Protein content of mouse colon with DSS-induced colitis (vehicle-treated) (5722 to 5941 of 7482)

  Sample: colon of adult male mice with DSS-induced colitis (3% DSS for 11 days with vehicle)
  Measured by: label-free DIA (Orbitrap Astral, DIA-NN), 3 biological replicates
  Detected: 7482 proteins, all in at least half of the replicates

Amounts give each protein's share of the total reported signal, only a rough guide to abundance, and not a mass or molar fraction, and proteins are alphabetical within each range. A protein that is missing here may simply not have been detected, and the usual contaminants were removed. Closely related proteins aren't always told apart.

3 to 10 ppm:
Abcc9 (ATP-binding cassette sub-family C member 9); Ablim2 (Actin-binding LIM protein 2); Adamdec1 (ADAM DEC1); Adcy6 (Adenylate cyclase type 6); Adnp (Activity-dependent neuroprotector homeobox protein); Ago1 (Protein argonaute-1); Akap17a (A-kinase anchor protein 17A); Aldh1a7 (Aldehyde dehydrogenase, cytosolic 1); Ammecr1l (AMMECR1-like protein); Anapc7 (Anaphase-promoting complex subunit 7).
Ankrd50 (Ankyrin repeat domain 50); Anln (Anillin); Anxa13 (Annexin A13); Ap4e1 (AP-4 complex subunit epsilon-1); Arhgap32 (Rho GTPase-activating protein 32); Arhgef25 (Rho guanine nucleotide exchange factor 25); Arhgef40 (Rho guanine nucleotide exchange factor 40); Arid2 (AT-rich interactive domain-containing protein 2); Armh3 (Armadillo-like helical domain-containing protein 3); Asap1 (Arf-GAP with SH3 domain, ANK repeat and PH domain-containing protein 1).
B3galt6 (Beta-1,3-galactosyltransferase 6); B3glct (Beta-1,3-glucosyltransferase); B4galt4 (Beta-1,4-galactosyltransferase 4); Borcs6 (BLOC-1-related complex subunit 6); Bptf (Bromodomain PHD finger transcription factor); Brpf1 (Peregrin); Btd (Biotinidase); Btnl1 (Butyrophilin-like protein 1); Cacnb2 (Voltage-dependent L-type calcium channel subunit beta-2); Cars2 (Probable cysteine--tRNA ligase, mitochondrial).
Casd1 (N-acetylneuraminate (7)9-O-acetyltransferase); Ccdc102a (Coiled-coil domain-containing protein 102A); Ccdc68 (Coiled-coil domain-containing protein 68); Cd4 (T-cell surface glycoprotein CD4); Cd84 (SLAM family member 5); Cdk12 (Cyclin-dependent kinase 12); Cdk7 (Cyclin-dependent kinase 7); Cgnl1 (Cingulin-like protein 1); Cip2a (Protein CIP2A); Cnksr3 (Connector enhancer of kinase suppressor of ras 3).
Cnot6l (CCR4-NOT transcription complex subunit 6-like); Coq8a (Atypical kinase COQ8A, mitochondrial); Cpne8 (Copine-8); Cpsf4 (Cleavage and polyadenylation specificity factor subunit 4); Crispld2 (Cysteine-rich secretory protein LCCL domain-containing 2); Ctdsp1 (Carboxy-terminal domain RNA polymerase II polypeptide A small phosphatase 1); Ctdspl2 (CTD small phosphatase-like protein 2); Cwh43 (PGAP2-interacting protein); Cyp7b1 (Cytochrome P450 7B1); Cyth2 (Cytohesin-2).
Dcaf5 (DDB1- and CUL4-associated factor 5); Ddx56 (Probable ATP-dependent RNA helicase DDX56); Dimt1 (Dimethyladenosine transferase); Dmxl1 (DmX-like protein 1); Dnajc17 (DnaJ homolog subfamily C member 17); Dock4 (Dedicator of cytokinesis protein 4); Dok3 (Docking protein 3); Dph2 (2-(3-amino-3-carboxypropyl)histidine synthase subunit 2); Dph6 (Diphthine--ammonia ligase); DSCC1 (Sister chromatid cohesion protein DCC1).
Echdc2 (Enoyl-CoA hydratase domain-containing protein 2, mitochondrial); Ehmt1 (Histone-lysine N-methyltransferase EHMT1); Eif4e3 (Eukaryotic translation initiation factor 4E type 3); Elp2 (Elongator complex protein 2); Enpp3 (Ectonucleotide pyrophosphatase/phosphodiesterase family member 3); Entpd4 (Ectonucleoside triphosphate diphosphohydrolase 4); Eogt (EGF domain-specific O-linked N-acetylglucosamine transferase); Epb41l4b (Band 4.1-like protein 4B); Epha2 (Ephrin type-A receptor 2); F12 (Coagulation factor XII).
Fabp3 (Fatty acid-binding protein, heart); Fbxo38 (F-box only protein 38); Fgd2 (FYVE, RhoGEF and PH domain-containing protein 2); Gan (Gigaxonin); Gmip (GEM-interacting protein); Gng4 (Guanine nucleotide-binding protein G(I)/G(S)/G(O) subunit gamma-4); Golm2 (Protein GOLM2); Gpc6 (Glypican-6); Gpn1 (GPN-loop GTPase 1); Gtf2e2 (General transcription factor IIE subunit 2).
Gtpbp8 (GTP-binding protein 8); H2-M3 (Histocompatibility 2, M region locus 3); Hdac6 (Protein deacetylase HDAC6); Hdac8 (Histone deacetylase 8); Hmgcr (3-hydroxy-3-methylglutaryl-coenzyme A reductase); Homer3 (Homer protein homolog 3); Hpdl (4-hydroxyphenylpyruvate dioxygenase-like protein); Hpf1 (Histone PARylation factor 1); Hpgd (15-hydroxyprostaglandin dehydrogenase [NAD(+)]); Hpgds (Hematopoietic prostaglandin D synthase).
Idnk (Probable gluconokinase); Ikbkg (NF-kappa-B essential modulator); Imp4 (U3 small nucleolar ribonucleoprotein protein IMP4); Impact (Protein IMPACT); Ireb2 (Iron-responsive element-binding protein 2); Kdsr (3-ketodihydrosphingosine reductase); Kif1b (Kinesin-like protein KIF1B); Kif21a (Kinesin-like protein KIF21A); Klhl22 (Kelch-like protein 22); Kyat1 (Kynurenine--oxoglutarate transaminase 1).
Lamc2 (Laminin, gamma 2); Lbh (Protein LBH); Lman2l (VIP36-like protein); Lrrk1 (Leucine-rich repeat serine/threonine-protein kinase 1); Lsm14b (Protein LSM14 homolog B); Lsr (Lipolysis-stimulated lipoprotein receptor); Magi3 (Membrane-associated guanylate kinase, WW and PDZ domain-containing protein 3); Malt1 (Mucosa-associated lymphoid tissue lymphoma translocation protein 1 homolog); Map2 (Microtubule-associated protein 2); Mars2 (Methionine--tRNA ligase, mitochondrial).
Mcrip2 (MAPK regulated corepressor interacting protein 2); Med15 (Mediator of RNA polymerase II transcription subunit 15); Med23 (Mediator of RNA polymerase II transcription subunit 23); Med28 (Mediator of RNA polymerase II transcription subunit 28); Med30 (Mediator of RNA polymerase II transcription subunit 30); Mettl1 (tRNA (guanine-N(7)-)-methyltransferase); Minpp1 (Multiple inositol polyphosphate phosphatase 1); Mkln1 (Muskelin); Mlst8 (Target of rapamycin complex subunit LST8); Mmrn2 (Multimerin-2).
Morf4l2 (Mortality factor 4-like protein 2); Mphosph10 (U3 small nucleolar ribonucleoprotein protein MPP10); Mtmr12 (Myotubularin-related protein 12); Naaladl1 (Aminopeptidase NAALADL1); Negr1 (Neuronal growth regulator 1); Nfkbia (NF-kappa-B inhibitor alpha); Nol11 (Nucleolar protein 11); Nop53 (Ribosome biogenesis protein NOP53); Nop9 (Nucleolar protein 9); Nostrin (Nostrin).
Nr3c1 (Glucocorticoid receptor); Nsmce2 (E3 SUMO-protein ligase NSE2); Nt5c1a (Cytosolic 5'-nucleotidase 1A); Ntpcr (Cancer-related nucleoside-triphosphatase homolog); Nudt12 (NAD-capped RNA hydrolase NUDT12); Nxt1 (NTF2-related export protein 1); Olfm4 (Olfactomedin-4); Osbpl5 (Oxysterol-binding protein-related protein 5); Parg (Poly(ADP-ribose) glycohydrolase); Pde6d (Retinal rod rhodopsin-sensitive cGMP 3',5'-cyclic phosphodiesterase subunit delta).
Pgap1 (GPI inositol-deacylase); Phf14 (PHD finger protein 14); Phf23 (PHD finger protein 23); Pi16 (Peptidase inhibitor 16); Pitpnc1 (Cytoplasmic phosphatidylinositol transfer protein 1); Pkp1 (Plakophilin-1); Plpp2 (Phospholipid phosphatase 2); Podn (Podocan); Ptdss2 (Phosphatidylserine synthase 2); Pwp1 (Periodic tryptophan protein 1 homolog).
Qpctl (Glutaminyl-peptide cyclotransferase-like protein); Qtrt2 (Queuine tRNA-ribosyltransferase accessory subunit 2); Rab11fip5 (RAB11 family interacting protein 5 (class I)); Rabepk (Rab9 effector protein with kelch motifs); Raf1 (RAF proto-oncogene serine/threonine-protein kinase); Rarres2 (Retinoic acid receptor responder protein 2); Rbbp5 (Retinoblastoma-binding protein 5); Rbbp6 (E3 ubiquitin-protein ligase RBBP6); Rcl1 (RNA 3'-terminal phosphate cyclase-like protein); Relb (Transcription factor RelB).
Rgs3 (Regulator of G-protein signaling 3); Rnf126 (E3 ubiquitin-protein ligase RNF126); Rnf214 (RING finger protein 214); Rsf1 (Remodeling and spacing factor 1); Rtn2 (Reticulon-2); Scamp5 (Secretory carrier-associated membrane protein 5); Scrn3 (Secernin-3); Sdhaf2 (Succinate dehydrogenase assembly factor 2, mitochondrial); Selenop (Selenoprotein P); Sgf29 (SAGA-associated factor 29).
Slain2 (SLAIN motif-containing protein 2); Slc30a1 (Proton-coupled zinc antiporter SLC30A1); Slit3 (Slit homolog 3 protein); Smarcad1 (SWI/SNF-related matrix-associated actin-dependent regulator of chromatin subfamily A containing DEAD/H box 1); Smg9 (Nonsense-mediated mRNA decay factor SMG9); Spart (Spartin); Sptb (Spectrin beta chain, erythrocytic); Srpx2 (Sushi repeat-containing protein SRPX2); Stap2 (Signal-transducing adaptor protein 2); Stk26 (Serine/threonine-protein kinase 26).
Svip (Small VCP/p97-interacting protein); Syf2 (Pre-mRNA-splicing factor SYF2); Sytl2 (Synaptotagmin-like 2); Taf9 (Transcription initiation factor TFIID subunit 9); Tdrd7 (Tudor domain-containing protein 7); Tfb1m (Dimethyladenosine transferase 1, mitochondrial); Tfdp1 (Transcription factor Dp-1); Thbs3 (Thrombospondin-3); Themis2 (Protein THEMIS2); Timm10b (Mitochondrial import inner membrane translocase subunit Tim10 B).
Timp1 (Metalloproteinase inhibitor 1); Tm7sf3 (Transmembrane 7 superfamily member 3); Tmbim1 (Protein lifeguard 3); Tmc5 (Transmembrane channel-like protein 5); Tmem222 (Transmembrane protein 222); Tmppe (Transmembrane protein with metallophosphoesterase domain); Tmprss5 (Transmembrane protease serine 5); Tnrc6b (Trinucleotide repeat-containing gene 6B protein); Tor2a (Torsin-2A); Tram2 (Translocating chain-associated membrane protein 2).
Tsen34 (tRNA-splicing endonuclease subunit Sen34); Tspan14 (Tetraspanin-14); Txnl4a (Thioredoxin-like protein 4A); Tyk2 (Non-receptor tyrosine-protein kinase TYK2); Ubac2 (Ubiquitin-associated domain-containing protein 2); Ube2s (Ubiquitin-conjugating enzyme E2 S); Ubr7 (Putative E3 ubiquitin-protein ligase UBR7); Uevld (Ubiquitin-conjugating enzyme E2 variant 3); Unc119b (Protein unc-119 homolog B); Uqcc4 (Ubiquinol-cytochrome c reductase complex assembly factor 4).
Usp46 (Ubiquitin carboxyl-terminal hydrolase 46); Washc3 (WASH complex subunit 3); Wdr73 (Integrator complex assembly factor WDR73); Wrnip1 (ATPase WRNIP1); Xaf1 (XIAP-associated factor 1); Ythdc1 (YTH domain-containing protein 1); Zc3h13 (Zinc finger CCCH domain-containing protein 13); Zfyve19 (Abscission/NoCut checkpoint regulator); Zgpat (Zinc finger CCCH-type with G patch domain-containing protein); Znf598 (E3 ubiquitin-protein ligase ZNF598).